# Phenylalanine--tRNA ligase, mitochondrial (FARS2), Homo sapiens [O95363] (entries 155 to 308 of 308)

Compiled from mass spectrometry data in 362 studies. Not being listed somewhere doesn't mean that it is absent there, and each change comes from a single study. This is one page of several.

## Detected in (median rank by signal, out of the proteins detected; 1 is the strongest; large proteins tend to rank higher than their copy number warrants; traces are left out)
brain endothelial cells [no. 4500 of 8500 (1 study)]
cerebral organoids [no. 4000 of 6500 (2 studies, 3900 to 4100)]
EGI-1 cells [no. 3800 of 5800 (1 study)]
KCNR cells [no. 4600 of 8700 (1 study)]
prefrontal cortex [no. 4600 of 8500 (1 study)]
embryonic stem cells [no. 4400 of 8100 (4 studies, 4100 to 6200)]
HaCaT cells (Homo sapiens with Human alphaherpesvirus 1) [no. 3800 of 5800 (1 study)]
HL-60 cells [no. 3700 of 5500 (2 studies, 3500 to 3900)]
HFFF-TERT fibroblasts (Homo sapiens with Human betaherpesvirus 5) [no. 4400 of 7800 (1 study)]
liver endothelial cells [no. 4600 of 8400 (1 study)]
mobilized peripheral blood CD34+ cells [no. 4500 of 8300 (1 study)]
endothelial colony forming cells [no. 4500 of 8300 (1 study)]
SW480 cells [no. 4400 of 7900 (3 studies, 3400 to 4500)]
1BR3-hTERT cells [no. 4300 of 7400 (1 study)]
pluripotent stem cells [no. 3700 of 5600 (1 study)]
iPSC-derived neural cells [no. 4500 of 8300 (1 study)]
NCI-H2030 cells [no. 3900 of 6200 (1 study)]
blood outgrowth endothelial cells [no. 4500 of 8300 (1 study)]
embryoid bodies [no. 4900 of 9500 (1 study)]
kidney tubular epithelial cells [no. 4800 of 9200 (1 study)]
glioma stem cells [no. 4600 of 8500 (2 studies, 4200 to 5100)]
medulloblastoma [no. 4600 of 8200 (1 study)]
jejunal enterocytes [no. 4000 of 6200 (1 study)]
mammary xenograft tumor (Homo sapiens with Mus musculus) [no. 4600 of 8100 (1 study)]
HaCaT cells [no. 4400 of 7700 (2 studies, 3700 to 5100)]
NCI-H929 cells [no. 4700 of 8500 (1 study)]
iPSC-derived cardiac cells [no. 4200 of 6800 (1 study)]
jejunal mucosa [no. 4100 of 6400 (1 study)]
hTERT RPE-1 cells [no. 4300 of 7100 (1 study)]
interventricular septum [no. 3800 of 5400 (1 study)]
medulloblastoma tumor [no. 4600 of 8300 (1 study)]
choroid plexus organoids [no. 4100 of 6300 (1 study)]
T-ALL cells [no. 4400 of 7500 (1 study)]
ME-1 cells [no. 3900 of 5800 (1 study)]
lung adenocarcinoma cells [no. 4300 of 7100 (2 studies, 3600 to 5000)]
iPSC-derived neurons [no. 4600 of 8200 (2 studies, 4100 to 5200)]
SW1463 cells [no. 4800 of 8600 (1 study)]
foreskin fibroblasts [no. 4900 of 9000 (1 study)]
T-REx-293 cells [no. 4900 of 8900 (1 study)]
A431 cells [no. 4600 of 8000 (2 studies, 4400 to 4900)]
GAMG cells [no. 4200 of 6600 (1 study)]
HCT116 cells [no. 4600 of 7800 (9 studies, middle half 4200 to 4800)]
LP-1 cells [no. 4700 of 8100 (1 study)]
HEK293 Flp-In cells [no. 4800 of 8400 (1 study)]
trophectoderm-like cells [no. 4800 of 8600 (1 study)]
BLM cells [no. 4600 of 7700 (1 study)]
1321N1 cells [no. 5500 of 11000 (1 study)]
MAST109 cells [no. 4900 of 8700 (1 study)]
Merkel cell carcinoma xenograft tumor (Homo sapiens with Mus musculus) [no. 5400 of 11000 (1 study)]
melanoma [no. 4500 of 7400 (2 studies, 4300 to 4800)]
GP2d cells [no. 4200 of 6200 (1 study)]
SK-MEL-28 cells [no. 5500 of 11000 (1 study)]
MM.1S cells [no. 4400 of 7000 (3 studies, 4400 to 4500)]
SK-MEL-147 cells [no. 4700 of 8000 (1 study)]
transplanted colon organoids [no. 4400 of 6700 (1 study)]
gastric cancer cell lines [no. 4600 of 7500 (1 study)]
fibroblasts [no. 4600 of 7600 (1 study)]
HT-29 cells [no. 5200 of 9400 (2 studies, 5100 to 5300)]
mesangial cells [no. 4400 of 6800 (1 study)]
SK-MEL-2 cells [no. 4300 of 6600 (1 study)]
head and neck squamous cell carcinoma tumor [no. 5200 of 9200 (1 study)]
LS1034 cells [no. 4800 of 7900 (1 study)]
prostate cancer organoids [no. 4600 of 7100 (1 study)]
RKO cells [no. 4600 of 7100 (4 studies, 3200 to 4700)]
urothelial cells (Homo sapiens with BK polyomavirus) [no. 4800 of 7500 (1 study)]
Mast97 cells [no. 5100 of 8700 (1 study)]
urothelial cells [no. 4800 of 7500 (1 study)]
LPS141 cells [no. 5000 of 8200 (1 study)]
OPM-2 cells [no. 5000 of 8100 (1 study)]
HEK293 cells [no. 4800 of 7500 (11 studies, middle half 4400 to 5100)]
colon organoids [no. 4800 of 7400 (1 study)]
JJN-3 cells [no. 5100 of 8400 (1 study)]
OCI-Ly1 cells [no. 5000 of 7900 (1 study)]
A549-hACE2 cells [no. 4600 of 6700 (1 study)]
iPSC-derived neuronal cells [no. 4900 of 7600 (1 study)]
lung [no. 5600 of 9800 (2 studies, 4900 to 6200)]
SNU-C5 cells (Homo sapiens with Escherichia coli) [no. 5400 of 9100 (1 study)]
H1299 cells [no. 4800 of 7300 (3 studies, 2400 to 5100)]
renal proximal tubular epithelial cells (Homo sapiens with BK polyomavirus) [no. 4900 of 7500 (1 study)]
lentoid bodies [no. 5300 of 8700 (1 study)]
SH-SY5Y cells [no. 5300 of 8700 (7 studies, 3600 to 5900)]
renal proximal tubular epithelial cells [no. 4900 of 7500 (1 study)]
PANC-1 cells [no. 5000 of 7800 (3 studies, 3900 to 5300)]
A549-hACE2 cells (Homo sapiens with Severe acute respiratory syndrome coronavirus 2) [no. 4600 of 6700 (1 study)]
pancreatic neuroendocrine neoplasm [no. 4700 of 7000 (1 study)]
ovarian tumor [no. 5100 of 8100 (2 studies, 5000 to 5300)]
KBM-7 cells [no. 5000 of 7500 (1 study)]
cholangiocytes [no. 5000 of 7500 (1 study)]
metastatic pancreatic ductal adenocarcinoma tumor [no. 4800 of 7000 (1 study)]
SNU-C5 cells [no. 5100 of 8000 (1 study)]
thoracic aorta [no. 4700 of 6800 (1 study)]
IMR-90 cells [no. 5000 of 7500 (1 study)]
liver sinusoidal endothelial cells [no. 4800 of 6800 (1 study)]
WM239A cells [no. 4900 of 7200 (1 study)]
RC-K8 cells [no. 5200 of 7800 (1 study)]
HMy2.C1R cells [no. 5200 of 7700 (1 study)]
LM2 cells [no. 5100 of 7400 (1 study)]
A-498 cells [no. 5100 of 7400 (1 study)]
TT cells [no. 5400 of 8100 (1 study)]
A375 cells [no. 5600 of 8600 (2 studies, 5400 to 5800)]
neural stem cells [no. 5600 of 8400 (2 studies, 4200 to 7000)]
pancreatic tumor [no. 5600 of 8200 (2 studies, 5100 to 6100)]
colorectal tumor [no. 6500 of 10000 (1 study)]

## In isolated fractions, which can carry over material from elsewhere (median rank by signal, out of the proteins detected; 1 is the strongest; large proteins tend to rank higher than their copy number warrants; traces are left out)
PC-3 cells, membranes [no. 1000 of 4600 (1 study)]
HEK293 cells, mitochondria [no. 1100 of 4200 (1 study)]

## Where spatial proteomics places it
mitochondrion [U2OS cells, NCI-H2009 cells, Flp-In 293 cells, MRC-5 cells, liver, HEK293 cells, SGBS adipocytes, iNeurons]

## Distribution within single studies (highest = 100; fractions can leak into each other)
NCI-H1975 cells 100, Jurkat cells 90, K562 cells 60, MCF7 cells 56, down to LPS141 cells 37
Panc 10.05 cells 100, MIA PaCa-2 cells 51, PANC-1 cells 40, HPAC cells 27, down to SW1990 cells 3
fractions of MDA-MB-231 cells: motile vesicles 100, blebbisomes 44, large extracellular vesicles 37, small extracellular vesicles 10

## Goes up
human A673 Ewing sarcoma cells with doxycycline-inducible EWSR1-FLI1 shRNA; doxycycline-induced EWSR1-FLI1 knockdown vs untreated: 2x (n=3)
cultured human cells; STM METTL3 inhibitor vs DMSO: 1.7x (n=4)
normal human dermal fibroblasts cultured in vitro; conversion into adipocyte-like cells vs non-converted fibroblasts: 1.9x (n=6)
adipocytes differentiated in culture from stromal vascular fraction cells of human subcutaneous adipose tissue; rosiglitazone vs solvent control: 6x (n=7)
human induced pluripotent stem cells 201B7 vs human dermal fibroblasts HDF1388 in culture; iPSC 201B7 vs parental dermal fibroblasts: 1.6x (n=3)
human Ff-I01 iPSCs differentiated into hepatocyte-like cells in 2D culture; day 17 of differentiation vs day 0 iPSCs: 1.6x (n=2)
human Ff-I01 iPSCs differentiated into hepatocyte-like cells in 2D culture; day 21 of differentiation vs day 0 iPSCs: 1.6x (n=3)
human K562 chronic myeloid leukemia cells and their imatinib-resistant derivative ImR; imatinib-resistant ImR vs parental K562, both drug-free: 1.3x (n=4)
human SH-SY5Y neuroblastoma cells; differentiated vs undifferentiated, wild type: 1.7x (n=3)
PMA-differentiated human THP-1 macrophages; MVA infection (12 h) vs mock-infected (12 h): 1.4x (n=2)
PMA-differentiated human THP-1 macrophages; MVA infection with cytosine arabinoside (12 h) vs mock-infected (12 h): 1.4x (n=2)

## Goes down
human cerebral organoids derived from stem cells; day 43 vs day 0 of differentiation: 1.6x (n=4)
CD34-positive hematopoietic stem cells from mobilized peripheral blood of healthy donors, expanded in vitro; 14 days on 2D polystyrene vs day 0: 1.5x (n=4)
CD34-positive hematopoietic stem cells from mobilized peripheral blood of healthy donors, expanded in vitro; 14 days on 3D PDMS scaffolds vs day 0: 1.6x (n=4)
human HT-29 colorectal adenocarcinoma cells; 25 µM mitragynine (24 h) vs DMSO vehicle: 2.6x (n=5)
human HT-29 colorectal adenocarcinoma cells; 50 µM mitragynine (24 h) vs DMSO vehicle: 2.8x (n=5)
induced hepatocytes differentiated from human iPSCs in culture vs human induced pluripotent stem cells; induced hepatocytes vs iPSCs, both control: 2.5x (n=5)
H9 human embryonic stem cells differentiating into induced neurons by NGN2 induction; day 2 vs day 0 of neuronal differentiation: 1.4x (n=2)
H9 human embryonic stem cells differentiating into induced neurons by NGN2 induction; day 4 vs day 0 of neuronal differentiation: 1.5x (n=2)
H9 human embryonic stem cells differentiating into induced neurons by NGN2 induction; day 6 vs day 0 of neuronal differentiation: 1.7x (n=2)
H9 human embryonic stem cells differentiating into induced neurons by NGN2 induction; day 8 vs day 0 of neuronal differentiation: 1.5x (n=2); this study has 2 more such comparisons
human KOLF2.1J iPSCs differentiated into neurons in culture; day 7 of neuronal differentiation vs undifferentiated iPSCs: 1.5x (n=5)
human KOLF2.1J iPSCs differentiated into neurons in culture; day 21 of neuronal differentiation vs undifferentiated iPSCs: 1.8x (n=5)
human KOLF2.1J iPSCs differentiated into neurons in culture; day 28 of neuronal differentiation vs undifferentiated iPSCs: 2x (n=5)
human K029A melanoma cells; chronic BRAF-inhibitor resistant vs parental, both DMSO-treated: 1.5x (n=3)
human LNCaP prostate cancer cells vs human RWPE-1 benign prostate epithelial cells; LNCaP prostate cancer cells vs benign RWPE-1 cells, both in MEM: 1.7x (n=3)
human LUHMES cells differentiated towards neurons in culture; day 15 of differentiation vs day 0, wild type: 1.5x (n=3)
human PaTu-8902 pancreatic cancer cells; 500 nM brequinar (7 days) vs DMSO: 1.5x (n=3)
human PaTu-8902 pancreatic cancer cells; 5 uM brequinar (7 days) vs DMSO: 2x (n=3)
human PC3 prostate cancer cells vs human RWPE-1 benign prostate epithelial cells; PC3 prostate cancer cells vs benign RWPE-1 cells, both in MEM: 1.6x (n=3)
human RPE1 cells arrested in G1 with palbociclib; palbociclib 6 days vs 2 days: 1.4x (n=3)
human SEM B-cell acute lymphoblastic leukemia cells carrying an auxin-inducible degron on CTCF; CTCF degradation by IAA (24 h) vs untreated: 1.4x (n=3)
human SEM B-cell acute lymphoblastic leukemia cells carrying an auxin-inducible degron on CTCF; CTCF degradation by IAA (48 h) vs untreated: 1.6x (n=3)
chromatin fraction of human U2OS cells; H2O2 (5 min) vs untreated: 1.6x (n=4)
tissue-engineered human veins; reconditioning with whole blood vs decellularized: 2x (n=15)

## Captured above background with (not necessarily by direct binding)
streptavidin pull-downs of biotin-labelled proteins from human HEK293 cells expressing mitochondrial matrix-targeted APEX2; MTS-APEX2 labelling pull-down vs negative control: 12x (n=3)
antibody-guided proximity-labeling pull-downs from human HEK293T cells; anti-SSBP1 antibody vs control IgG: quantified only in SSBP1 antibody (n=3)
anti-FLAG pull-downs from human HEK293T cells; Flag-YTHDC1 pull-down vs empty vector pull-down: 6.8x (n=3)
His6-tagged bait pull-downs on m-IMAC columns from human MCF-7 cell lysate; His6-Max pull-down vs His6-GFP control pull-down: 3.7x (n=3, technical repeats)
affinity purifications from human OVCAR5 cells; PPP4R3A-Venus vs Venus alone, V5 control cells, untreated: quantified only in V5 R3A (n=3)

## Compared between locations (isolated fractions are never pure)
Homo sapiens CD4+ T cells; membrane/organelle fraction vs cytosol, resting cells: 6x higher (n=3)
laser-microdissected epithelial cells from human fallopian tube lesions and high-grade serous carcinoma; FOXJ1-positive vs FOXJ1-negative epithelium: 1.8x higher (n=25)
Homo sapiens; hepatic stellate cells vs hepatocytes: 5.4x lower (n=3)
Homo sapiens; liver sinusoidal endothelial cells vs hepatocytes: 3.3x lower (n=3)
extracellular vesicles from human MDA-MB-231 breast cancer cells; MoVes vs small EVs: 11x higher (n=3)